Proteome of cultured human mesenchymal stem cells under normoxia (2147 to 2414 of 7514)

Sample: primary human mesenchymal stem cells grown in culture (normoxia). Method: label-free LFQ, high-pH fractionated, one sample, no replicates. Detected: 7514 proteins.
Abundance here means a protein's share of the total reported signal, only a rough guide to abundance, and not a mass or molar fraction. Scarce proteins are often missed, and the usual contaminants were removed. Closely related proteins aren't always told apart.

Serine/threonine-protein kinase MARK2 (MARK2): 49 ppm; THO complex subunit 2 (THOC2): 49 ppm; Protein scribble homolog (SCRIB): 49 ppm; Leucine-rich repeat protein SHOC-2 (SHOC2): 49 ppm; Latent-transforming growth factor beta-binding protein 1 (LTBP1): 49 ppm; Protein MEMO1 (MEMO1): 49 ppm; Intraflagellar transport protein 88 homolog (IFT88): 49 ppm; Stromal cell-derived factor 2-like protein 1 (SDF2L1): 49 ppm; Phosphoribosyl pyrophosphate synthase-associated protein 2 (PRPSAP2): 49 ppm; mRNA cap guanine-N(7) methyltransferase (RNMT): 49 ppm; N(G),N(G)-dimethylarginine dimethylaminohydrolase 1 (DDAH1): 49 ppm; NADH dehydrogenase [ubiquinone] 1 alpha subcomplex subunit 7 (NDUFA7): 49 ppm; Endoplasmic reticulum aminopeptidase 1 (ERAP1): 49 ppm; Regulation of nuclear pre-mRNA domain-containing protein 2 (RPRD2): 49 ppm; DENN domain-containing protein 4C (DENND4C): 49 ppm; Ragulator complex protein LAMTOR1 (LAMTOR1): 49 ppm; Chloride channel CLIC-like protein 1 (CLCC1): 49 ppm; Actin-related protein 10 (ACTR10): 49 ppm; Glucosamine-6-phosphate deaminase 1 (GNPDA1): 49 ppm; Nuclear RNA export factor 1 (NXF1): 49 ppm; Integrin alpha-3 (ITGA3): 49 ppm; COP9 signalosome complex subunit 6 (COPS6): 49 ppm; Beta-1-syntrophin (SNTB1): 48 ppm; Signal transducer and activator of transcription 2 (STAT2): 48 ppm.
Protein canopy homolog 3 (CNPY3): 48 ppm; Cytochrome b-c1 complex subunit 7 (UQCRB): 48 ppm; BAR/IMD domain-containing adapter protein 2-like 1 (BAIAP2L1): 48 ppm; Mannosyl-oligosaccharide glucosidase (MOGS): 48 ppm; Translation initiation factor eIF2B subunit beta (EIF2B2): 48 ppm; Signal transducer and activator of transcription 6 (STAT6): 48 ppm; Charged multivesicular body protein 1a (CHMP1A): 48 ppm; WD repeat and FYVE domain-containing protein 1 (WDFY1): 48 ppm; Transcription factor BTF3 homolog 4 (BTF3L4): 48 ppm; F-BAR domain only protein 2 (FCHO2): 48 ppm; Dual specificity calcium/calmodulin-dependent 3',5'-cyclic nucleotide phosphodiesterase 1C (PDE1C): 48 ppm; RNA-binding protein EWS (EWSR1): 48 ppm; NAD(P)H-hydrate epimerase (NAXE): 48 ppm; Zinc finger ZZ-type and EF-hand domain-containing protein 1 (ZZEF1): 48 ppm; RNA-binding protein 26 (RBM26): 48 ppm; Cytochrome P450 1B1 (CYP1B1): 48 ppm; Neurogenic locus notch homolog protein 2 (NOTCH2): 48 ppm; Symplekin (SYMPK): 48 ppm; Cullin-5 (CUL5): 48 ppm; Proline-, glutamic acid- and leucine-rich protein 1 (PELP1): 48 ppm; ADP-ribosylhydrolase ARH3 (ADPRS): 48 ppm; Programmed cell death protein 6 (PDCD6): 48 ppm; Myotubularin-related protein 5 (SBF1): 48 ppm; Exportin-7 (XPO7): 48 ppm.
Ribosome biogenesis protein BOP1 (BOP1): 48 ppm; Nuclear receptor corepressor 1 (NCOR1): 48 ppm; Synapse-associated protein 1 (SYAP1): 47 ppm; Serine/threonine-protein kinase N1 (PKN1): 47 ppm; Delta-aminolevulinic acid dehydratase (ALAD): 47 ppm; RNA-binding protein FXR2 (FXR2): 47 ppm; Remodeling and spacing factor 1 (RSF1): 47 ppm; Nitric oxide synthase-interacting protein (NOSIP): 47 ppm; Ribosome biogenesis regulatory protein homolog (RRS1): 47 ppm; Signal transducing adapter molecule 1 (STAM): 47 ppm; G-rich sequence factor 1 (GRSF1): 47 ppm; Condensin complex subunit 1 (NCAPD2): 47 ppm; Large ribosomal subunit protein uL11m (MRPL11): 47 ppm; Translocation protein SEC62 (SEC62): 47 ppm; eIF-2-alpha kinase GCN2 (EIF2AK4): 47 ppm; Peptidyl-prolyl cis-trans isomerase-like 4 (PPIL4): 47 ppm; Solute carrier family 2, facilitated glucose transporter member 1 (SLC2A1): 47 ppm; Transcriptional repressor p66-alpha (GATAD2A): 47 ppm; RAF proto-oncogene serine/threonine-protein kinase (RAF1): 47 ppm; Protein BRICK1 (BRK1): 47 ppm; WD repeat-containing protein 43 (WDR43): 47 ppm; 5'-3' exoribonuclease 1 (XRN1): 47 ppm; NAD-dependent malic enzyme, mitochondrial (ME2): 47 ppm; Oxysterol-binding protein-related protein 3 (OSBPL3): 47 ppm.
Homeobox protein cut-like 1 (CUX1): 47 ppm; Zinc finger CCCH domain-containing protein 11A (ZC3H11A): 47 ppm; Ubiquitin carboxyl-terminal hydrolase 8 (USP8): 46 ppm; Replication protein A 32 kDa subunit (RPA2): 46 ppm; Golgi integral membrane protein 4 (GOLIM4): 46 ppm; Tensin-3 (TNS3): 46 ppm; Ankyrin repeat and SAM domain-containing protein 1A (ANKS1A): 46 ppm; TBC1 domain family member 9B (TBC1D9B): 46 ppm; Cleavage and polyadenylation specificity factor subunit 1 (CPSF1): 46 ppm; ATP-dependent RNA helicase DDX39A (DDX39A): 46 ppm; Nuclear autoantigen Sp-100 (SP100): 46 ppm; Matrix-remodeling-associated protein 7 (MXRA7): 46 ppm; Helicase SRCAP (SRCAP): 46 ppm; GTPase NRas (NRAS): 46 ppm; Dr1-associated corepressor (DRAP1): 46 ppm; CCAAT/enhancer-binding protein zeta (CEBPZ): 46 ppm; Charged multivesicular body protein 3 (CHMP3): 46 ppm; NudC domain-containing protein 1 (NUDCD1): 46 ppm; RelA-associated inhibitor (PPP1R13L): 46 ppm; Pericentrin (PCNT): 46 ppm; Vacuolar protein sorting-associated protein 28 homolog (VPS28): 46 ppm; Cleavage stimulation factor subunit 3 (CSTF3): 46 ppm; Nucleoplasmin-3 (NPM3): 46 ppm; NF-kappa-B essential modulator (IKBKG): 46 ppm.
Zinc finger CCCH domain-containing protein 18 (ZC3H18): 46 ppm; Leucine zipper transcription factor-like protein 1 (LZTFL1): 46 ppm; WW domain-binding protein 11 (WBP11): 46 ppm; Mediator of DNA damage checkpoint protein 1 (MDC1): 45 ppm; Mitogen-activated protein kinase kinase kinase 7 (MAP3K7): 45 ppm; Caspase-7 (CASP7): 45 ppm; U3 small nucleolar ribonucleoprotein protein MPP10 (MPHOSPH10): 45 ppm; ER membrane protein complex subunit 8 (EMC8): 45 ppm; Tumor susceptibility gene 101 protein (TSG101): 45 ppm; Adapter molecule crk (CRK): 45 ppm; ARF GTPase-activating protein GIT1 (GIT1): 45 ppm; Ribosome biogenesis protein BMS1 homolog (BMS1): 45 ppm; Regulator of microtubule dynamics protein 3 (RMDN3): 45 ppm; Anaphase-promoting complex subunit 7 (ANAPC7): 45 ppm; Dynactin subunit 5 (DCTN5): 45 ppm; Acetyl-CoA carboxylase 1 (ACACA): 45 ppm; Mothers against decapentaplegic homolog 2 (SMAD2): 45 ppm; Selenocysteine-specific elongation factor (EEFSEC): 45 ppm; Nucleolar protein 14 (NOP14): 45 ppm; Dolichyl-diphosphooligosaccharide--protein glycosyltransferase subunit STT3B (STT3B): 45 ppm; Ribosomal protein S6 kinase alpha-3 (RPS6KA3): 45 ppm; Cytoplasmic 60S subunit biogenesis factor ZNF622 (ZNF622): 45 ppm; Protein KRI1 homolog (KRI1): 45 ppm; Glycogenin-1 (GYG1): 45 ppm.
Zinc phosphodiesterase ELAC protein 2 (ELAC2): 45 ppm; Endoplasmic reticulum junction formation protein lunapark (LNPK): 45 ppm; Medium-chain specific acyl-CoA dehydrogenase, mitochondrial (ACADM): 45 ppm; Kinesin light chain 4 (KLC4): 45 ppm; LIM domain-containing protein 1 (LIMD1): 45 ppm; Versican core protein (VCAN): 45 ppm; Charged multivesicular body protein 2b (CHMP2B): 45 ppm; Protein FAM50A (FAM50A): 45 ppm; tRNA N6-adenosine threonylcarbamoyltransferase (OSGEP): 44 ppm; Nonsense-mediated mRNA decay factor SMG8 (SMG8): 44 ppm; Protein O-glucosyltransferase 2 (POGLUT2): 44 ppm; Transformer-2 protein homolog alpha (TRA2A): 44 ppm; Protein LSM14 homolog A (LSM14A): 44 ppm; WD repeat-containing protein 36 (WDR36): 44 ppm; COP9 signalosome complex subunit 7a (COPS7A): 44 ppm; Selenide, water dikinase 1 (SEPHS1): 44 ppm; WAS/WASL-interacting protein family member 1 (WIPF1): 44 ppm; Protein phosphatase 1 regulatory subunit 21 (PPP1R21): 44 ppm; Nuclease EXOG, mitochondrial (EXOG): 44 ppm; Vacuolar protein sorting-associated protein 33B (VPS33B): 44 ppm; Ras-related protein Rab-8A (RAB8A): 44 ppm; Serine/threonine-protein kinase mTOR (MTOR): 44 ppm; Reversion-inducing cysteine-rich protein with Kazal motifs (RECK): 44 ppm; Actin-histidine N-methyltransferase (SETD3): 44 ppm.
Rho guanine nucleotide exchange factor 12 (ARHGEF12): 44 ppm; Mitogen-activated protein kinase 14 (MAPK14): 44 ppm; Glutathione S-transferase Mu 1 (GSTM1): 44 ppm; NADH dehydrogenase [ubiquinone] 1 alpha subcomplex subunit 10, mitochondrial (NDUFA10): 44 ppm; Focadhesin (FOCAD): 44 ppm; Pirin (PIR): 44 ppm; Axin interactor, dorsalization-associated protein (AIDA): 44 ppm; DNA ligase 3 (LIG3): 44 ppm; KIF-binding protein (KIFBP): 44 ppm; Probable ATP-dependent RNA helicase DDX27 (DDX27): 44 ppm; Ankyrin repeat domain-containing protein 17 (ANKRD17): 43 ppm; NADH dehydrogenase [ubiquinone] iron-sulfur protein 8, mitochondrial (NDUFS8): 43 ppm; tRNA (guanine(6)-N(2))-methyltransferase THUMP3 (THUMPD3): 43 ppm; Syncoilin (SYNC): 43 ppm; Isocitrate dehydrogenase [NAD] subunit beta, mitochondrial (IDH3B): 43 ppm; Hsp70-binding protein 1 (HSPBP1): 43 ppm; Serine/threonine-protein phosphatase CPPED1 (CPPED1): 43 ppm; Homer protein homolog 3 (HOMER3): 43 ppm; Transmembrane emp24 domain-containing protein 9 (TMED9): 43 ppm; Serine/threonine-protein phosphatase 6 regulatory ankyrin repeat subunit B (ANKRD44): 43 ppm; Geranylgeranyl transferase type-2 subunit alpha (RABGGTA): 43 ppm; Lipase maturation factor 2 (LMF2): 43 ppm; DNA-directed RNA polymerases I, II, and III subunit RPABC1 (POLR2E): 43 ppm; HEAT repeat-containing protein 1 (HEATR1): 43 ppm.
Cystathionine beta-synthase (CBS): 43 ppm; Stromal cell-derived factor 2 (SDF2): 43 ppm; Arf-GAP with Rho-GAP domain, ANK repeat and PH domain-containing protein 1 (ARAP1): 43 ppm; Echinoderm microtubule-associated protein-like 2 (EML2): 43 ppm; Triokinase/FMN cyclase (TKFC): 43 ppm; Ribosomal RNA-processing protein 8 (RRP8): 43 ppm; Anaphase-promoting complex subunit 1 (ANAPC1): 43 ppm; Exocyst complex component 6B (EXOC6B): 43 ppm; Matrix metalloproteinase-14 (MMP14): 43 ppm; NADPH:adrenodoxin oxidoreductase, mitochondrial (FDXR): 43 ppm; DISP complex protein LRCH3 (LRCH3): 43 ppm; Acyl-CoA-binding domain-containing protein 5 (ACBD5): 43 ppm; N-terminal Xaa-Pro-Lys N-methyltransferase 1 (NTMT1): 43 ppm; Protein PBDC1 (PBDC1): 43 ppm; Synaptopodin-2 (SYNPO2): 43 ppm; VPS35 endosomal protein-sorting factor-like (VPS35L): 43 ppm; Adenylate kinase isoenzyme 5 (AK5): 42 ppm; PSME3-interacting protein (PSME3IP1): 42 ppm; Nuclear cap-binding protein subunit 1 (NCBP1): 42 ppm; RAC-alpha serine/threonine-protein kinase (AKT1): 42 ppm; Exportin-T (XPOT): 42 ppm; Elongation factor Ts, mitochondrial (TSFM): 42 ppm; Pleiotropic regulator 1 (PLRG1): 42 ppm; Transient receptor potential cation channel subfamily V member 2 (TRPV2): 42 ppm.
Protein dpy-30 homolog (DPY30): 42 ppm; Peptidyl-prolyl cis-trans isomerase FKBP14 (FKBP14): 42 ppm; Amyloid beta A4 precursor protein-binding family B member 1-interacting protein (APBB1IP): 42 ppm; Echinoderm microtubule-associated protein-like 3 (EML3): 42 ppm; RNA polymerase-associated protein CTR9 homolog (CTR9): 42 ppm; Dedicator of cytokinesis protein 5 (DOCK5): 42 ppm; Ras-related protein R-Ras (RRAS): 42 ppm; Nuclear receptor corepressor 2 (NCOR2): 42 ppm; Monocarboxylate transporter 4 (SLC16A3): 42 ppm; Ribosome biogenesis protein NSA2 homolog (NSA2): 42 ppm; Protein disulfide-isomerase TMX3 (TMX3): 42 ppm; PRA1 family protein 2 (PRAF2): 42 ppm; Transducin beta-like protein 3 (TBL3): 42 ppm; Adaptin ear-binding coat-associated protein 2 (NECAP2): 42 ppm; Pleckstrin homology domain-containing family O member 2 (PLEKHO2): 42 ppm; Uncharacterized protein FLJ45252 (Q6ZSR9): 42 ppm; DNA-directed RNA polymerase I subunit RPA1 (POLR1A): 42 ppm; Replication factor C subunit 1 (RFC1): 42 ppm; Vesicle-associated membrane protein 5 (VAMP5): 42 ppm; A-kinase anchor protein 11 (AKAP11): 42 ppm; Peroxisomal biogenesis factor 19 (PEX19): 42 ppm; Lysosomal alpha-mannosidase (MAN2B1): 42 ppm; Methionine synthase (MTR): 42 ppm; Coronin-2B (CORO2B): 42 ppm.
CREB-regulated transcription coactivator 3 (CRTC3): 42 ppm; Cyclin-dependent kinase 11B (CDK11B): 42 ppm; Integrator complex subunit 1 (INTS1): 42 ppm; Sacsin (SACS): 41 ppm; RNA-binding protein 34 (RBM34): 41 ppm; Thymocyte nuclear protein 1 (THYN1): 41 ppm; Conserved oligomeric Golgi complex subunit 5 (COG5): 41 ppm; Amidophosphoribosyltransferase (PPAT): 41 ppm; ATP-dependent zinc metalloprotease YME1L1 (YME1L1): 41 ppm; Tyrosine-protein kinase Yes (YES1): 41 ppm; U6 snRNA-associated Sm-like protein LSm6 (LSM6): 41 ppm; Transcription and mRNA export factor ENY2 (ENY2): 41 ppm; Integrin-linked kinase-associated serine/threonine phosphatase 2C (ILKAP): 41 ppm; Neurofibromin (NF1): 41 ppm; N-acylneuraminate cytidylyltransferase (CMAS): 41 ppm; Methylcrotonoyl-CoA carboxylase beta chain, mitochondrial (MCCC2): 41 ppm; Vacuolar protein sorting-associated protein 53 homolog (VPS53): 41 ppm; Inner nuclear membrane protein Man1 (LEMD3): 41 ppm; Anillin (ANLN): 41 ppm; STAM-binding protein (STAMBP): 41 ppm; Coronin-1A (CORO1A): 41 ppm; Disks large homolog 1 (DLG1): 41 ppm; Chromatin target of PRMT1 protein (CHTOP): 41 ppm; Thioredoxin-interacting protein (TXNIP): 41 ppm.
Kinesin-like protein KIF1B (KIF1B): 41 ppm; Zinc finger FYVE domain-containing protein 16 (ZFYVE16): 41 ppm; Cyclin-dependent kinase 1 (CDK1): 41 ppm; ATP-dependent clpX-like chaperone, mitochondrial (CLPX): 40 ppm; Low-density lipoprotein receptor (LDLR): 40 ppm; E3 ubiquitin-protein ligase KCMF1 (KCMF1): 40 ppm; Nucleoporin SEH1 (SEH1L): 40 ppm; Apoptotic protease-activating factor 1 (APAF1): 40 ppm; Serine/threonine-protein phosphatase PP1-gamma catalytic subunit (PPP1CC): 40 ppm; WASH complex subunit 5 (WASHC5): 40 ppm; Protein CLEC16A (CLEC16A): 40 ppm; GRIP and coiled-coil domain-containing protein 1 (GCC1): 40 ppm; Peripheral plasma membrane protein CASK (CASK): 40 ppm; Dehydrogenase/reductase SDR family member 6 (BDH2): 40 ppm; Disintegrin and metalloproteinase domain-containing protein 9 (ADAM9): 40 ppm; V-type proton ATPase 116 kDa subunit a 1 (ATP6V0A1): 40 ppm; Eukaryotic elongation factor 2 kinase (EEF2K): 40 ppm; Ran-binding protein 9 (RANBP9): 40 ppm; Armadillo repeat-containing X-linked protein 2 (ARMCX2): 40 ppm; Serine/threonine-protein kinase 26 (STK26): 40 ppm; Double-stranded RNA-binding protein Staufen homolog 2 (STAU2): 40 ppm; Damage-control phosphatase ARMT1 (ARMT1): 40 ppm; COMM domain-containing protein 9 (COMMD9): 40 ppm; TBC1 domain family member 2A (TBC1D2): 40 ppm.
Tetratricopeptide repeat protein 9C (TTC9C): 40 ppm; Serine/threonine-protein kinase SMG1 (SMG1): 40 ppm; Elongation factor G, mitochondrial (GFM1): 40 ppm; Ribosomal protein S6 kinase alpha-1 (RPS6KA1): 40 ppm.